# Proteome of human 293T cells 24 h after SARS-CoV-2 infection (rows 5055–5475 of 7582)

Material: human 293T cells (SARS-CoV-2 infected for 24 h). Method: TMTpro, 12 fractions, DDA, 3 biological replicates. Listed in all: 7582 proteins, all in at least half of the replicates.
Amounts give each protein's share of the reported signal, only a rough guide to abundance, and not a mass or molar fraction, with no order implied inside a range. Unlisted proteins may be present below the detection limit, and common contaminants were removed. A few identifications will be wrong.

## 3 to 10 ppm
* 9b, ORF9b protein from Severe acute respiratory syndrome coronavirus 2
* ABI1, Abl interactor 1
* ABR, Active breakpoint cluster region-related protein
* ABRAXAS1, BRCA1-A complex subunit Abraxas 1
* ACAP2, Arf-GAP with coiled-coil, ANK repeat and PH domain-containing protein 2
* ACP6, Lysophosphatidic acid phosphatase type 6
* ACTR6, Actin-related protein 6
* ADCY9, Adenylate cyclase type 9
* ADGRE5, Adhesion G protein-coupled receptor E5
* AGAP3, Arf-GAP with GTPase, ANK repeat and PH domain-containing protein 3
* AGPAT3, 1-acyl-sn-glycerol-3-phosphate acyltransferase gamma
* AIDA, Axin interactor, dorsalization-associated protein
* AKR1C1, Aldo-keto reductase family 1 member C1
* ALAS1, 5-aminolevulinate synthase, non-specific, mitochondrial
* ALG13, UDP-N-acetylglucosamine transferase subunit ALG13
* ALKBH1, Nucleic acid dioxygenase ALKBH1
* AMACR, Alpha-methylacyl-CoA racemase
* AMFR, E3 ubiquitin-protein ligase AMFR
* ANKRD28, Serine/threonine-protein phosphatase 6 regulatory ankyrin repeat subunit A
* APPL2, DCC-interacting protein 13-beta
* ARHGAP8, Rho GTPase-activating protein 8
* ARHGEF11, Rho guanine nucleotide exchange factor 11
* ARK2N, Protein ARK2N
* ASF1A, Histone chaperone ASF1A
* ASPM, Abnormal spindle-like microcephaly-associated protein
* ATAD2B, ATPase family AAA domain-containing protein 2B
* ATE1, Arginyl-tRNA--protein transferase 1
* ATF1, Cyclic AMP-dependent transcription factor ATF-1
* ATP11C, Phospholipid-transporting ATPase IG
* ATP7A, Copper-transporting ATPase 1
* ATP9A, Probable phospholipid-transporting ATPase IIA
* B3GLCT, Beta-1,3-glucosyltransferase
* BACC1, BPTF-associated chromatin complex component 1
* BAG1, BAG family molecular chaperone regulator 1
* BAHD1, Bromo adjacent homology domain-containing 1 protein
* BAK1, Bcl-2 homologous antagonist/killer
* BCL7A, B-cell CLL/lymphoma 7 protein family member A
* BID, BH3-interacting domain death agonist
* BLOC1S3, Biogenesis of lysosome-related organelles complex 1 subunit 3
* BLOC1S4, Biogenesis of lysosome-related organelles complex 1 subunit 4
* C15orf40, UPF0235 protein C15orf40
* C1orf52, UPF0690 protein C1orf52
* C2orf72, Uncharacterized protein C2orf72
* C3, Complement C3
* CARNMT1, Carnosine N-methyltransferase
* CASC3, Protein CASC3
* CCDC138, Coiled-coil domain-containing protein 138
* CCDC14, Coiled-coil domain-containing protein 14
* CCNC, Cyclin-C
* CCNL2, Cyclin-L2
* CDCA7L, Cell division cycle-associated 7-like protein
* CEBPA, CCAAT/enhancer-binding protein alpha
* CENPC, Centromere protein C
* CENPH, Centromere protein H
* CENPQ, Centromere protein Q
* CEP135, Centrosomal protein of 135 kDa
* CGNL1, Cingulin-like protein 1
* CHURC1, Protein Churchill
* CIR1, Corepressor interacting with RBPJ 1
* CLN3, Battenin
* CNNM4, Metal transporter CNNM4
* COL4A1, Collagen alpha-1(IV) chain
* COL4A2, Collagen alpha-2(IV) chain
* COMMD8, COMM domain-containing protein 8
* COQ8B, Atypical kinase COQ8B, mitochondrial
* CORO1A, Coronin-1A
* CORO2A, Coronin-2A
* COX7C, Cytochrome c oxidase subunit 7C, mitochondrial
* CRABP2, Cellular retinoic acid-binding protein 2
* CTDNEP1, CTD nuclear envelope phosphatase 1
* CTNNAL1, Alpha-catulin
* CUEDC2, CUE domain-containing protein 2
* CYBC1, Cytochrome b-245 chaperone 1
* CYHR1, Cysteine and histidine-rich protein 1
* CYP2J2, Cytochrome P450 2J2
* D2HGDH, D-2-hydroxyglutarate dehydrogenase, mitochondrial
* DAAM1, Disheveled-associated activator of morphogenesis 1
* DCAF15, DDB1- and CUL4-associated factor 15
* DDHD2, Triacylglycerol hydrolase DDHD2
* DDX59, Probable ATP-dependent RNA helicase DDX59
* DGKZ, Diacylglycerol kinase zeta
* DHRS11, Dehydrogenase/reductase SDR family member 11
* DMPK, Myotonin-protein kinase
* DNAJB2, DnaJ homolog subfamily B member 2
* DOLPP1, Dolichyldiphosphatase 1
* DUSP11, RNA/RNP complex-1-interacting phosphatase
* DYNC2LI1, Cytoplasmic dynein 2 light intermediate chain 1
* E2F3, Transcription factor E2F3
* ECHDC3, Enoyl-CoA hydratase domain-containing protein 3, mitochondrial
* EEPD1, Endonuclease/exonuclease/phosphatase family domain-containing protein 1
* EFR3A, Protein EFR3 homolog A
* EMC6, ER membrane protein complex subunit 6
* EOGT, EGF domain-specific O-linked N-acetylglucosamine transferase
* EPHA7, Ephrin type-A receptor 7
* ERI1, 3'-5' exoribonuclease 1
* ESRP2, Epithelial splicing regulatory protein 2
* FAM118B, Protein FAM118B
* FAM120B, Constitutive coactivator of peroxisome proliferator-activated receptor gamma
* FAM20B, Glycosaminoglycan xylosylkinase
* FAM210A, Protein FAM210A
* FAM76B, Protein FAM76B
* FAT1, Protocadherin Fat 1
* FBXO11, F-box only protein 11
* FBXO38, F-box only protein 38
* FGFR4, Fibroblast growth factor receptor 4
* FHL2, Four and a half LIM domains protein 2
* FIGNL1, Fidgetin-like protein 1
* FKBP7, Peptidyl-prolyl cis-trans isomerase FKBP7
* FKRP, Ribitol 5-phosphate transferase FKRP
* FLYWCH2, FLYWCH family member 2
* FNBP1L, Formin-binding protein 1-like
* FOXP1, Forkhead box protein P1
* FYTTD1, UAP56-interacting factor
* GALNS, N-acetylgalactosamine-6-sulfatase
* GBE1, 1,4-alpha-glucan-branching enzyme
* GFER, FAD-linked sulfhydryl oxidase ALR
* GGA2, ADP-ribosylation factor-binding protein GGA2
* GID8, Glucose-induced degradation protein 8 homolog
* GJB1, Gap junction beta-1 protein
* GNA12, Guanine nucleotide-binding protein subunit alpha-12
* GOLPH3L, Golgi phosphoprotein 3-like
* GOLT1B, Vesicle transport protein GOT1B
* GPCPD1, Glycerophosphocholine phosphodiesterase GPCPD1
* GPR107, Protein GPR107
* GRAMD1A, Protein Aster-A
* GSDMA, Gasdermin-A
* GTSE1, G2 and S phase-expressed protein 1
* HAUS5, HAUS augmin-like complex subunit 5
* HAUS8, HAUS augmin-like complex subunit 8
* HDAC6, Protein deacetylase HDAC6
* HDGFL3, Hepatoma-derived growth factor-related protein 3
* HDHD2, Haloacid dehalogenase-like hydrolase domain-containing protein 2
* HEATR6, HEAT repeat-containing protein 6
* HKDC1, Hexokinase HKDC1
* HLCS, Biotin--protein ligase
* HNF1A, Hepatocyte nuclear factor 1-alpha
* HS1BP3, HCLS1-binding protein 3
* IFT172, Intraflagellar transport protein 172 homolog
* IFT81, Intraflagellar transport protein 81 homolog
* IGF2, Insulin-like growth factor 2
* IL17RA, Interleukin-17 receptor A
* IMPA2, Inositol monophosphatase 2
* IMPACT, Protein IMPACT
* ING1, Inhibitor of growth protein 1
* ING4, Inhibitor of growth protein 4
* INPP5B, Type II inositol 1,4,5-trisphosphate 5-phosphatase
* INTS8, Integrator complex subunit 8
* IP6K1, Inositol hexakisphosphate kinase 1
* IRAK1, Interleukin-1 receptor-associated kinase 1
* JAM3, Junctional adhesion molecule C
* JMJD6, Bifunctional arginine demethylase and lysyl-hydroxylase JMJD6
* KANSL1, KAT8 regulatory NSL complex subunit 1
* KBTBD6, Kelch repeat and BTB domain-containing protein 6
* KCTD10, BTB/POZ domain-containing adapter for CUL3-mediated RhoA degradation protein 3
* KDM3A, Lysine-specific demethylase 3A
* KIF18B, Kinesin-like protein KIF18B
* KIF5A, Kinesin heavy chain isoform 5A
* KLHL11, Kelch-like protein 11
* KLHL7, Kelch-like protein 7
* KNL1, Outer kinetochore KNL1 complex subunit KNL1
* L3HYPDH, Trans-3-hydroxy-L-proline dehydratase
* L3MBTL3, Lethal(3)malignant brain tumor-like protein 3
* LAD1, Ladinin-1
* LAMB2, Laminin subunit beta-2
* LATS1, Serine/threonine-protein kinase LATS1
* LENG1, Leukocyte receptor cluster member 1
* LGR4, Leucine-rich repeat-containing G-protein coupled receptor 4
* LIMD1, LIM domain-containing protein 1
* LIN9, Protein lin-9 homolog
* LIPT2, Octanoyl-[acyl-carrier-protein]:protein N-octanoyltransferase LIPT2, mitochondrial
* LRATD2, Protein LRATD2
* LRP2, Low-density lipoprotein receptor-related protein 2
* LRRC8D, Volume-regulated anion channel subunit LRRC8D
* LRSAM1, E3 ubiquitin-protein ligase LRSAM1
* MAGI3, Membrane-associated guanylate kinase, WW and PDZ domain-containing protein 3
* MANEAL, Glycoprotein endo-alpha-1,2-mannosidase-like protein
* MAPK8, Mitogen-activated protein kinase 8
* MAPKAPK2, MAP kinase-activated protein kinase 2
* MBIP, MAP3K12-binding inhibitory protein 1
* MCUB, Calcium uniporter regulatory subunit MCUb, mitochondrial
* MELK, Maternal embryonic leucine zipper kinase
* MEP1A, Meprin A subunit alpha
* MET, Hepatocyte growth factor receptor
* MEX3B, RNA-binding protein MEX3B
* MGAT4B, Alpha-1,3-mannosyl-glycoprotein 4-beta-N-acetylglucosaminyltransferase B
* MIDEAS, Mitotic deacetylase-associated SANT domain protein
* MINK1, Misshapen-like kinase 1
* MIOS, GATOR2 complex protein MIOS
* MITD1, MIT domain-containing protein 1
* MKNK1, MAP kinase-interacting serine/threonine-protein kinase 1
* MLF2, Myeloid leukemia factor 2
* MLX, Max-like protein X
* MLYCD, Malonyl-CoA decarboxylase, mitochondrial
* MMACHC, Cyanocobalamin reductase / alkylcobalamin dealkylase
* MRPL18, Large ribosomal subunit protein uL18m
* MRPL33, Large ribosomal subunit protein bL33m
* MRPS18C, Small ribosomal subunit protein bS18m
* MSL1, Male-specific lethal 1 homolog
* MSL3, MSL complex subunit 3
* MT-ND2, NADH-ubiquinone oxidoreductase chain 2
* MTFP1, Mitochondrial fission process protein 1
* MTIF3, Translation initiation factor IF-3, mitochondrial
* MTMR6, Phosphatidylinositol-3,5-bisphosphate 3-phosphatase MTMR6
* MTRF1L, Peptide chain release factor 1-like, mitochondrial
* MYL6B, Myosin light chain 6B
* MYLK, Myosin light chain kinase, smooth muscle
* NAT14, Probable N-acetyltransferase 14
* NAT8, N-acetyltransferase 8
* NBEAL1, Neurobeachin-like protein 1
* NCK1, SH2/SH3 adapter protein NCK1
* NCOA2, Nuclear receptor coactivator 2
* NDRG2, Protein NDRG2
* NDUFA3, NADH dehydrogenase [ubiquinone] 1 alpha subcomplex subunit 3
* NEURL4, Neuralized-like protein 4
* NFATC2IP, NFATC2-interacting protein
* NFYB, Nuclear transcription factor Y subunit beta
* NKIRAS2, NF-kappa-B inhibitor-interacting Ras-like protein 2
* NOS1AP, Carboxyl-terminal PDZ ligand of neuronal nitric oxide synthase protein
* NR2C2AP, Nuclear receptor 2C2-associated protein
* NR2F6, Nuclear receptor subfamily 2 group F member 6
* NRBF2, Nuclear receptor-binding factor 2
* NRDE2, Nuclear exosome regulator NRDE2
* NRF1, Nuclear respiratory factor 1
* NSMCE1, Non-structural maintenance of chromosomes element 1 homolog
* NSMCE4A, Non-structural maintenance of chromosomes element 4 homolog A
* NUFIP1, FMR1-interacting protein NUFIP1
* ORM2, Alpha-1-acid glycoprotein 2
* ORMDL2, ORM1-like protein 2
* OSBPL1A, Oxysterol-binding protein-related protein 1
* OSGEPL1, tRNA N6-adenosine threonylcarbamoyltransferase, mitochondrial
* PAFAH2, Platelet-activating factor acetylhydrolase 2, cytoplasmic
* PALM, Paralemmin-1
* PARP14, Protein mono-ADP-ribosyltransferase PARP14
* PASK, PAS domain-containing serine/threonine-protein kinase
* PAX6, Paired box protein Pax-6
* PCGF6, Polycomb group RING finger protein 6
* PDE3B, cGMP-inhibited 3',5'-cyclic phosphodiesterase 3B
* PDZD11, PDZ domain-containing protein 11
* PEA15, Astrocytic phosphoprotein PEA-15
* PEAK1, Inactive tyrosine-protein kinase PEAK1
* PECAM1, Platelet endothelial cell adhesion molecule
* PET100, Protein PET100 homolog, mitochondrial
* PEX5, Peroxisomal targeting signal 1 receptor
* PHACTR4, Phosphatase and actin regulator 4
* PHF10, PHD finger protein 10
* PHKA1, Phosphorylase b kinase regulatory subunit alpha, skeletal muscle isoform
* PHKG2, Phosphorylase b kinase gamma catalytic chain, liver/testis isoform
* PHLDB2, Pleckstrin homology-like domain family B member 2
* PIAS1, E3 SUMO-protein ligase PIAS1
* PIMREG, Protein PIMREG
* PJA1, E3 ubiquitin-protein ligase Praja-1
* PKN3, Serine/threonine-protein kinase N3
* PLA2G12B, Group XIIB secretory phospholipase A2-like protein
* PLA2G15, Lysosomal phospholipase A and acyltransferase
* PLBD1, Phospholipase B-like 1
* PLEKHG3, Pleckstrin homology domain-containing family G member 3
* PLXND1, Plexin-D1
* PON3, Serum paraoxonase/lactonase 3
* POU2F1, POU domain, class 2, transcription factor 1
* PPP1R21, Protein phosphatase 1 regulatory subunit 21
* PPP2R2D, Serine/threonine-protein phosphatase 2A 55 kDa regulatory subunit B delta isoform
* PPP6R1, Serine/threonine-protein phosphatase 6 regulatory subunit 1
* PRKAB1, 5'-AMP-activated protein kinase subunit beta-1
* PRKACB, cAMP-dependent protein kinase catalytic subunit beta
* PRKCI, Protein kinase C iota type
* PRKD2, Serine/threonine-protein kinase D2
* PRKD3, Serine/threonine-protein kinase D3
* PRMT9, Protein arginine N-methyltransferase 9
* PROC, Vitamin K-dependent protein C
* PRPF39, Pre-mRNA-processing factor 39
* PSD3, PH and SEC7 domain-containing protein 3
* PTGR2, Prostaglandin reductase 2
* PTPN14, Tyrosine-protein phosphatase non-receptor type 14
* PTPRA, Receptor-type tyrosine-protein phosphatase alpha
* PWWP3A, PWWP domain-containing DNA repair factor 3A
* PXMP4, Peroxisomal membrane protein 4
* QPCTL, Glutaminyl-peptide cyclotransferase-like protein
* QSER1, Glutamine and serine-rich protein 1
* RAB33B, Ras-related protein Rab-33B
* RABEP2, Rab GTPase-binding effector protein 2
* RABGAP1L, Rab GTPase-activating protein 1-like
* RALGAPA1, Ral GTPase-activating protein subunit alpha-1
* RALYL, RNA-binding Raly-like protein
* RAMAC, RNA guanine-N7 methyltransferase activating subunit
* RASA1, Ras GTPase-activating protein 1
* RAVER2, Ribonucleoprotein PTB-binding 2
* RBFA, Putative ribosome-binding factor A, mitochondrial
* RC3H1, Roquin-1
* RCHY1, RING finger and CHY zinc finger domain-containing protein 1
* REL, Proto-oncogene c-Rel
* RLF, Zinc finger protein Rlf
* RNF128, E3 ubiquitin-protein ligase RNF128
* RNF138, E3 ubiquitin-protein ligase RNF138
* RNF181, E3 ubiquitin-protein ligase RNF181
* RNF5, E3 ubiquitin-protein ligase RNF5
* ROBO1, Roundabout homolog 1
* RPE, Ribulose-phosphate 3-epimerase
* RPS6KB1, Ribosomal protein S6 kinase beta-1
* RRAGC, Ras-related GTP-binding protein C
* RSAD1, Radical S-adenosyl methionine domain-containing protein 1, mitochondrial
* RSBN1, Lysine-specific demethylase 9
* RTL8C, Retrotransposon Gag-like protein 8C
* RTN1, Reticulon-1
* RTN2, Reticulon-2
* RUFY2, RUN and FYVE domain-containing protein 2
* SAMD4B, Protein Smaug homolog 2
* SCLY, Selenocysteine lyase
* SCRN2, Secernin-2
* SDHAF2, Succinate dehydrogenase assembly factor 2, mitochondrial
* SECISBP2, Selenocysteine insertion sequence-binding protein 2
* SELENOO, Protein adenylyltransferase SelO, mitochondrial
* SEMA4G, Semaphorin-4G
* SENP1, Sentrin-specific protease 1
* SERPINA3, Alpha-1-antichymotrypsin
* SERPINF1, Pigment epithelium-derived factor
* SFT2D3, Vesicle transport protein SFT2C
* SGO1, Shugoshin 1
* SGTB, Small glutamine-rich tetratricopeptide repeat-containing protein beta
* SH3BP1, SH3 domain-binding protein 1
* SHARPIN, Sharpin
* SIGMAR1, Sigma non-opioid intracellular receptor 1
* SINHCAF, SIN3-HDAC complex-associated factor
* SIRT5, NAD-dependent protein deacylase sirtuin-5, mitochondrial
* SLC12A4, Solute carrier family 12 member 4
* SLC25A14, Brain mitochondrial carrier protein 1
* SLC25A23, Mitochondrial adenyl nucleotide antiporter SLC25A23
* SLC25A33, Solute carrier family 25 member 33
* SLC25A36, Solute carrier family 25 member 36
* SLC39A6, Zinc transporter ZIP6
* SLC7A6OS, Probable RNA polymerase II nuclear localization protein SLC7A6OS
* SMAD2, Mothers against decapentaplegic homolog 2
* SMARCAL1, SWI/SNF-related matrix-associated actin-dependent regulator of chromatin subfamily A-like protein 1
* SMG5, Nonsense-mediated mRNA decay factor SMG5
* SMG7, Nonsense-mediated mRNA decay factor SMG7
* SMPDL3A, Cyclic GMP-AMP phosphodiesterase SMPDL3A
* SNX30, Sorting nexin-30
* SPINDOC, Spindlin interactor and repressor of chromatin-binding protein
* SS18L1, Calcium-responsive transactivator
* STK3, Serine/threonine-protein kinase 3
* SUPT7L, STAGA complex 65 subunit gamma
* SV2A, Synaptic vesicle glycoprotein 2A
* SVIP, Small VCP/p97-interacting protein
* SYNRG, Synergin gamma
* TAB2, TGF-beta-activated kinase 1 and MAP3K7-binding protein 2
* TAF1, Transcription initiation factor TFIID subunit 1
* TAF1C, TATA box-binding protein-associated factor RNA polymerase I subunit C
* TAF5, Transcription initiation factor TFIID subunit 5
* TAGLN, Transgelin
* TANGO6, Transport and Golgi organization protein 6 homolog
* TBP, TATA-box-binding protein
* TCF3, Transcription factor E2-alpha
* TCF7L2, Transcription factor 7-like 2
* TDRD3, Tudor domain-containing protein 3
* THAP4, Peroxynitrite isomerase THAP4
* TICRR, Treslin
* TIMM17A, Mitochondrial import inner membrane translocase subunit Tim17-A
* TIPIN, TIMELESS-interacting protein
* TMEM87A, Transmembrane protein 87A
* TMPPE, Transmembrane protein with metallophosphoesterase domain
* TNIK, TRAF2 and NCK-interacting protein kinase
* TOR4A, Torsin-4A
* TRAFD1, TRAF-type zinc finger domain-containing protein 1
* TRAM2, Translocating chain-associated membrane protein 2
* TRAPPC2B, Trafficking protein particle complex subunit 2B
* TRAPPC9, Trafficking protein particle complex subunit 9
* TRIM32, E3 ubiquitin-protein ligase TRIM32
* TRIO, Triple functional domain protein
* TRIOBP, TRIO and F-actin-binding protein
* TRMT13, tRNA:m(4)X modification enzyme TRM13 homolog
* TRPS1, Zinc finger transcription factor Trps1
* TRUB2, Pseudouridylate synthase TRUB2, mitochondrial
* TSC1, Hamartin
* TSEN54, tRNA-splicing endonuclease subunit Sen54
* TSPAN4, Tetraspanin-4
* TTC13, Tetratricopeptide repeat protein 13
* TTC21B, Tetratricopeptide repeat protein 21B
* TUBA8, Tubulin alpha-8 chain
* TUT4, Terminal uridylyltransferase 4
* TXLNB, Beta-taxilin
* TYRO3, Tyrosine-protein kinase receptor TYRO3
* TYSND1, Peroxisomal leader peptide-processing protease
* TYW3, tRNA wybutosine-synthesizing protein 3 homolog
* UBAP1, Ubiquitin-associated protein 1
* UBN2, Ubinuclein-2
* UNC119B, Protein unc-119 homolog B
* UNG, Uracil-DNA glycosylase
* UNK, RING finger protein unkempt homolog
* UPP1, Uridine phosphorylase 1
* URGCP, Up-regulator of cell proliferation
* USP3, Ubiquitin carboxyl-terminal hydrolase 3
* USP38, Ubiquitin carboxyl-terminal hydrolase 38
* USP6NL, USP6 N-terminal-like protein
* UVRAG, UV radiation resistance-associated gene protein
* UXS1, UDP-glucuronic acid decarboxylase 1
* VCPIP1, Deubiquitinating protein VCPIP1
* VMA12, Vacuolar ATPase assembly protein VMA12
* VPS13B, Intermembrane lipid transfer protein VPS13B
* VPS37B, Vacuolar protein sorting-associated protein 37B
* WASF1, Actin-binding protein WASF1
* WASHC2A, WASH complex subunit 2A
* WDR54, WD repeat-containing protein 54
* WDR59, GATOR2 complex protein WDR59
* WDR7, WD repeat-containing protein 7
* WDR81, WD repeat-containing protein 81
* WIPF2, WAS/WASL-interacting protein family member 2
* WWOX, WW domain-containing oxidoreductase
* YAP1, Transcriptional coactivator YAP1
* YPEL5, Protein yippee-like 5
* ZC2HC1A, Zinc finger C2HC domain-containing protein 1A
* ZC3H11B, Zinc finger CCCH domain-containing protein 11B
* ZFP1, Zinc finger protein 1 homolog
* ZFP36L2, mRNA decay activator protein ZFP36L2
* ZFYVE21, Zinc finger FYVE domain-containing protein 21
* ZHX1, Zinc fingers and homeoboxes protein 1
* ZNF217, Zinc finger protein 217
* ZNF280D, Zinc finger protein 280D
* ZNF574, Zinc finger protein 574
* ZNF579, Zinc finger protein 579
* ZNF771, Zinc finger protein 771
* ZNF800, Zinc finger protein 800
* ZNF91, Zinc finger protein 91